# Pseudomonas putida YbhB/YbcL family Raf kinase inhibitor-like protein (PP_3081)

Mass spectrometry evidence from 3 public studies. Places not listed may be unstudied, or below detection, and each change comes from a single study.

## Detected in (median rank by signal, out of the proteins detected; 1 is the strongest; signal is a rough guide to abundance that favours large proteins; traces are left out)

• cultured cells [#2000 of 3200 (2 studies, 1800 to 2300)]

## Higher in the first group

• 24 h vs 8 h in deepwell plates — Pseudomonas putida KT2440 engineered strain 2595 — 2.5x (n=3)

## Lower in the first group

• 0.5 uM PQQ vs DMSO, start-phase culture — Pseudomonas putida KT2440 cells — 2.2x (n=4)
• 50 uM PQQ vs DMSO, start-phase culture — Pseudomonas putida KT2440 cells — 4.4x (n=4)